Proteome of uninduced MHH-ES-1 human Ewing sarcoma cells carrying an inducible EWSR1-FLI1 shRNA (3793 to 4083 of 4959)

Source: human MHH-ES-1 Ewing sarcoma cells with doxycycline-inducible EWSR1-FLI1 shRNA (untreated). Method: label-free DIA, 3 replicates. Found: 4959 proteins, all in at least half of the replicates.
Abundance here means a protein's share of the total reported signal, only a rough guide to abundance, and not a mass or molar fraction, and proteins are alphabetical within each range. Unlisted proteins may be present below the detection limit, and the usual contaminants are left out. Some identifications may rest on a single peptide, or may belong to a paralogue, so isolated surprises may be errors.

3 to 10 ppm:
ABRAXAS2 (BRISC complex subunit Abraxas 2); ABT1 (Activator of basal transcription 1); ACOT13 (Acyl-coenzyme A thioesterase 13); ACTL6B (Actin-like protein 6B); AKR1B10 (Aldo-keto reductase family 1 member B10); ALKAL2 (ALK and LTK ligand 2); ALKBH5 (RNA demethylase ALKBH5); AP1S1 (AP-1 complex subunit sigma-1A); ARF1 (ADP-ribosylation factor 1); ARHGAP31 (Rho GTPase-activating protein 31); ARHGEF10 (Rho guanine nucleotide exchange factor 10); ARL2BP (ADP-ribosylation factor-like protein 2-binding protein); ARL6IP5 (PRA1 family protein 3); ARMC9 (LisH domain-containing protein ARMC9); ARRB2 (Beta-arrestin-2); ARSB (Arylsulfatase B); ASH1L (Histone-lysine N-methyltransferase ASH1L); ASPSCR1 (Tether containing UBX domain for GLUT4); ATP5F1D (ATP synthase F(1) complex subunit delta, mitochondrial); AUP1 (Lipid droplet-regulating VLDL assembly factor AUP1); AURKB (Aurora kinase B); B4GAT1 (Beta-1,4-glucuronyltransferase 1); BDH2 (Dehydrogenase/reductase SDR family member 6); BET1 (BET1 homolog); BICD2 (Protein bicaudal D homolog 2); BNIP1 (Vesicle transport protein SEC20).
BRAP (BRCA1-associated protein); BRCA1 (Breast cancer type 1 susceptibility protein); BRD1 (Bromodomain-containing protein 1); C11orf68 (UPF0696 protein C11orf68); C2orf49 (Ashwin); C6orf120 (UPF0669 protein C6orf120); CALCRL (Calcitonin gene-related peptide type 1 receptor); CBX4 (E3 SUMO-protein ligase CBX4); CCDC80 (Coiled-coil domain-containing protein 80); CCDC90B (Coiled-coil domain-containing protein 90B, mitochondrial); CCDC97 (Coiled-coil domain-containing protein 97); CCN2 (CCN family member 2); CD151 (CD151 antigen); CD63 (CD63 antigen); CDC23 (Cell division cycle protein 23 homolog); CDK11B (Cyclin-dependent kinase 11B); CDK12 (Cyclin-dependent kinase 12); CILP (Cartilage intermediate layer protein 1); CIP2A (Protein CIP2A); CLN6 (Ceroid-lipofuscinosis neuronal protein 6); CNOT11 (CCR4-NOT transcription complex subunit 11); CNPY3 (Protein canopy homolog 3); COMMD7 (COMM domain-containing protein 7); COMMD8 (COMM domain-containing protein 8); CPD (Carboxypeptidase D); CREBBP (CREB-binding protein).
CSNK1D (Casein kinase I isoform delta); DAB2 (Disabled homolog 2); DAXX (Death domain-associated protein 6); DCAF8 (DDB1- and CUL4-associated factor 8); DCTN5 (Dynactin subunit 5); DEGS1 (Sphingolipid delta(4)-desaturase DES1); DHX33 (ATP-dependent RNA helicase DHX33); DHX57 (Putative ATP-dependent RNA helicase DHX57); DMAC1 (Distal membrane-arm assembly complex protein 1); DNAJC1 (DnaJ homolog subfamily C member 1); DNAJC17 (DnaJ homolog subfamily C member 17); DNAJC19 (Mitochondrial import inner membrane translocase subunit TIM14); DNAJC3 (DnaJ homolog subfamily C member 3); DNAJC5 (DnaJ homolog subfamily C member 5); DPM3 (Dolichol-phosphate mannosyltransferase subunit 3); DUSP3 (Dual specificity protein phosphatase 3); DYNLL2 (Dynein light chain 2, cytoplasmic); DYNLT1 (Dynein light chain Tctex-type 1); DYNLT3 (Dynein light chain Tctex-type 3); EHMT1 (Histone-lysine N-methyltransferase EHMT1); EIF1AX (Eukaryotic translation initiation factor 1A, X-chromosomal); EIF2AK4 (eIF-2-alpha kinase GCN2); ELMOD2 (ELMO domain-containing protein 2); EMC10 (ER membrane protein complex subunit 10); EMC8 (ER membrane protein complex subunit 8); ENPP1 (Ectonucleotide pyrophosphatase/phosphodiesterase family member 1).
EPM2AIP1 (EPM2A-interacting protein 1); ERCC3 (General transcription and DNA repair factor IIH helicase/translocase subunit XPB); ERCC6L (DNA excision repair protein ERCC-6-like); ETFDH (Electron transfer flavoprotein-ubiquinone oxidoreductase, mitochondrial); FAM133B (Protein FAM133B); FBXO3 (F-box only protein 3); FBXO7 (F-box only protein 7); FLYWCH2 (FLYWCH family member 2); FSAF1 (40S small subunit processome assembly factor 1); FUNDC2 (FUN14 domain-containing protein 2); FXN (Frataxin, mitochondrial); GAK (Cyclin-G-associated kinase); GBP3 (Guanylate-binding protein 3); GEMIN2 (Gem-associated protein 2); GLTP (Glycolipid transfer protein); GNB1L (Guanine nucleotide-binding protein subunit beta-like protein 1); GNPAT (Dihydroxyacetone phosphate acyltransferase); GOLGA5 (Golgin subfamily A member 5); GOLM1 (Golgi membrane protein 1); GPC4 (Glypican-4); HECW2 (E3 ubiquitin-protein ligase HECW2); HIF1AN (Hypoxia-inducible factor 1-alpha inhibitor); HLTF (Helicase-like transcription factor); HOOK2 (Protein Hook homolog 2); HPF1 (Histone PARylation factor 1); INTS4 (Integrator complex subunit 4).
IRS2 (Insulin receptor substrate 2); ITGB8 (Integrin beta-8); JPH1 (Junctophilin-1); KAT2B (Histone acetyltransferase KAT2B); KLHDC3 (Kelch domain-containing protein 3); KNOP1 (Lysine-rich nucleolar protein 1); KTI12 (Protein KTI12 homolog); L2HGDH (L-2-hydroxyglutarate dehydrogenase, mitochondrial); LAGE3 (EKC/KEOPS complex subunit LAGE3); LAMTOR2 (Ragulator complex protein LAMTOR2); LAMTOR3 (Ragulator complex protein LAMTOR3); LDLRAP1 (Low density lipoprotein receptor adapter protein 1); LIPA (Lysosomal acid lipase/cholesteryl ester hydrolase); LRPAP1 (Alpha-2-macroglobulin receptor-associated protein); LSM1 (U6 snRNA-associated Sm-like protein LSm1); LSM8 (U6 snRNA-associated Sm-like protein LSm8); LSR (Lipolysis-stimulated lipoprotein receptor); MAD1L1 (Mitotic spindle assembly checkpoint protein MAD1); MAGT1 (Dolichyl-diphosphooligosaccharide--protein glycosyltransferase subunit MAGT1); MAP3K2 (Mitogen-activated protein kinase kinase kinase 2); MAP3K4 (Mitogen-activated protein kinase kinase kinase 4); MAP3K7 (Mitogen-activated protein kinase kinase kinase 7); MAPRE2 (Microtubule-associated protein RP/EB family member 2); MBD2 (Methyl-CpG-binding domain protein 2); MBNL1 (Muscleblind-like protein 1); MKLN1 (Muskelin).
MPC2 (Mitochondrial pyruvate carrier 2); MPG (DNA-3-methyladenine glycosylase); MRPL30 (Large ribosomal subunit protein uL30m); MRPL51 (Large ribosomal subunit protein mL51); MRPL53 (Large ribosomal subunit protein mL53); MRPL54 (Large ribosomal subunit protein mL54); MRPS21 (Small ribosomal subunit protein bS21m); MSMO1 (Methylsterol monooxygenase 1); MT-ND3 (NADH-ubiquinone oxidoreductase chain 3); MTG1 (Mitochondrial ribosome-associated GTPase 1); MX1 (Interferon-induced GTP-binding protein Mx1); MYO5A (Unconventional myosin-Va); NAA30 (N-alpha-acetyltransferase 30); NCOA3 (Nuclear receptor coactivator 3); NDUFA11 (NADH dehydrogenase [ubiquinone] 1 alpha subcomplex subunit 11); NDUFA5 (NADH dehydrogenase [ubiquinone] 1 alpha subcomplex subunit 5); NDUFAF2 (NADH dehydrogenase [ubiquinone] 1 alpha subcomplex assembly factor 2); NDUFAF3 (NADH dehydrogenase [ubiquinone] 1 alpha subcomplex assembly factor 3); NDUFS4 (NADH dehydrogenase [ubiquinone] iron-sulfur protein 4, mitochondrial); NEDD4 (E3 ubiquitin-protein ligase NEDD4); NFIX (Nuclear factor 1 X-type); NFKBIB (NF-kappa-B inhibitor beta); NFRKB (Nuclear factor related to kappa-B-binding protein); NFYC (Nuclear transcription factor Y subunit gamma); NOP9 (Nucleolar protein 9); NSD2 (Histone-lysine N-methyltransferase NSD2).
NUDT16L1 (Tudor-interacting repair regulator protein); NUMB (Protein numb homolog); OAS1 (2'-5'-oligoadenylate synthase 1); OCRL (Inositol polyphosphate 5-phosphatase OCRL); ORC1 (Origin recognition complex subunit 1); OSBPL11 (Oxysterol-binding protein-related protein 11); OTUD7B (OTU domain-containing protein 7B); OTULIN (Ubiquitin thioesterase otulin); PAAF1 (Proteasomal ATPase-associated factor 1); PACS1 (Phosphofurin acidic cluster sorting protein 1); PALS1 (Protein PALS1); PARG (Poly(ADP-ribose) glycohydrolase); PCOLCE2 (Procollagen C-endopeptidase enhancer 2); PCYT2 (Ethanolamine-phosphate cytidylyltransferase); PDXP (Chronophin); PDYN (Proenkephalin-B); PEX5 (Peroxisomal targeting signal 1 receptor); PHACTR4 (Phosphatase and actin regulator 4); PLS1 (Plastin-1); PNMA2 (Paraneoplastic antigen Ma2); POLR3F (DNA-directed RNA polymerase III subunit RPC6); POP7 (Ribonuclease P protein subunit p20); PPP3CB (Serine/threonine-protein phosphatase 2B catalytic subunit beta isoform); PPP4R3B (Serine/threonine-protein phosphatase 4 regulatory subunit 3B); PREPL (Prolyl endopeptidase-like); PRKAR2B (cAMP-dependent protein kinase type II-beta regulatory subunit).
PRKCA (Protein kinase C alpha type); PRKCD (Protein kinase C delta type); PRMT3 (Protein arginine N-methyltransferase 3); PRNP (Major prion protein); PRORP (Mitochondrial ribonuclease P catalytic subunit); PRRC2B (Protein PRRC2B); PRSS8 (Prostasin); PSME3IP1 (PSME3-interacting protein); PURA (Transcriptional activator protein Pur-alpha); PXDN (Peroxidasin homolog); QRSL1 (Glutamyl-tRNA(Gln) amidotransferase subunit A, mitochondrial); RAB8B (Ras-related protein Rab-8B); RABAC1 (Prenylated Rab acceptor protein 1); RABEPK (Rab9 effector protein with kelch motifs); RABL3 (Rab-like protein 3); RALB (Ras-related protein Ral-B); RAP2C (Ras-related protein Rap-2c); RBMX2 (RNA-binding motif protein, X-linked 2); RBPJ (Recombining binding protein suppressor of hairless); RHOBTB3 (Rho-related BTB domain-containing protein 3); RMND1 (Required for meiotic nuclear division protein 1 homolog); RMND5A (E3 ubiquitin-protein transferase RMND5A); RNASET2 (Ribonuclease T2); ROR2 (Tyrosine-protein kinase transmembrane receptor ROR2); RPIA (Ribose-5-phosphate isomerase); RPL26L1 (Ribosomal protein uL24-like).
RPP25 (Ribonuclease P protein subunit p25); RPP40 (Ribonuclease P protein subunit p40); RPS27L (Ribosomal protein eS27-like); RPS6KA1 (Ribosomal protein S6 kinase alpha-1); RPS6KB1 (Ribosomal protein S6 kinase beta-1); RRAS2 (Ras-related protein R-Ras2); RSBN1 (Lysine-specific demethylase 9); RWDD4 (RWD domain-containing protein 4); RXRB (Retinoic acid receptor RXR-beta); SAMD4B (Protein Smaug homolog 2); SCAMP1 (Secretory carrier-associated membrane protein 1); SDHC (Succinate dehydrogenase cytochrome b560 subunit, mitochondrial); SEC11C (Signal peptidase complex catalytic subunit SEC11C); SEC62 (Translocation protein SEC62); SEPTIN3 (Neuronal-specific septin-3); SFSWAP (Splicing factor, suppressor of white-apricot homolog); SH3BGRL3 (SH3 domain-binding glutamic acid-rich-like protein 3); SHCBP1 (SHC SH2 domain-binding protein 1); SLC38A10 (Solute carrier family 38 member 10); SLC43A3 (Equilibrative nucleobase transporter 1); SMAP1 (Stromal membrane-associated protein 1); SMARCAD1 (SWI/SNF-related matrix-associated actin-dependent regulator of chromatin subfamily A containing DEAD/H box 1); SMYD3 (Histone-lysine N-methyltransferase SMYD3); SNAP23 (Synaptosomal-associated protein 23); SNRNP27 (U4/U6.U5 small nuclear ribonucleoprotein 27 kDa protein); SOD2 (Superoxide dismutase [Mn], mitochondrial).
SPNS1 (Protein spinster homolog 1); STIM1 (Stromal interaction molecule 1); STX5 (Syntaxin-5); SUCO (SUN domain-containing ossification factor); SUDS3 (Sin3 histone deacetylase corepressor complex component SDS3); SUMO2 (Small ubiquitin-related modifier 2); TACC1 (Transforming acidic coiled-coil-containing protein 1); TAF6L (TAF6-like RNA polymerase II p300/CBP-associated factor-associated factor 65 kDa subunit 6L); TBC1D10B (TBC1 domain family member 10B); TCF12 (Transcription factor 12); THOC7 (THO complex subunit 7); THUMPD3 (tRNA (guanine(6)-N(2))-methyltransferase THUMP3); TIMMDC1 (Complex I assembly factor TIMMDC1, mitochondrial); TM9SF1 (Transmembrane 9 superfamily member 1); TMEM106B (Transmembrane protein 106B); TMEM167A (Protein kish-A); TMEM222 (Transmembrane protein 222); TMEM263 (Transmembrane protein 263); TMEM41B (Transmembrane protein 41B); TMT1B (Thiol S-methyltransferase TMT1B); TMX4 (Thioredoxin-related transmembrane protein 4); TOR1A (Torsin-1A); TOR1B (Torsin-1B); TOX4 (TOX high mobility group box family member 4); TPRKB (EKC/KEOPS complex subunit TPRKB); TRAPPC2L (Trafficking protein particle complex subunit 2-like protein).
TRIM24 (Transcription intermediary factor 1-alpha); TRMT61A (tRNA (adenine(58)-N(1))-methyltransferase catalytic subunit TRMT61A); TTC4 (Tetratricopeptide repeat protein 4); TTF2 (Transcription termination factor 2); TUBG1 (Tubulin gamma-1 chain); TUSC3 (Dolichyl-diphosphooligosaccharide--protein glycosyltransferase subunit TUSC3); TUT4 (Terminal uridylyltransferase 4); TXNDC9 (Thioredoxin domain-containing protein 9); UBE2A (Ubiquitin-conjugating enzyme E2 A); UBE2C (Ubiquitin-conjugating enzyme E2 C); UBE2Q1 (Ubiquitin-conjugating enzyme E2 Q1); UBL4A (Ubiquitin-like protein 4A); UBQLN2 (Ubiquilin-2); UQCC1 (Ubiquinol-cytochrome c reductase complex assembly factor 1); UTP25 (U3 small nucleolar RNA-associated protein 25 homolog); UXT (Protein UXT); VKORC1L1 (Vitamin K epoxide reductase complex subunit 1-like protein 1); VPS35L (VPS35 endosomal protein-sorting factor-like); WARS2 (Tryptophan--tRNA ligase, mitochondrial); WASF1 (Actin-binding protein WASF1); WDR13 (WD repeat-containing protein 13); WDR37 (WD repeat-containing protein 37); WDR7 (WD repeat-containing protein 7); WDR91 (WD repeat-containing protein 91); WNK1 (Serine/threonine-protein kinase WNK1); YBX2 (Y-box-binding protein 2).
YEATS4 (YEATS domain-containing protein 4); YTHDF1 (YTH domain-containing family protein 1); ZFPL1 (Zinc finger protein-like 1); ZNF385A (Zinc finger protein 385A); ZWILCH (Protein zwilch homolog).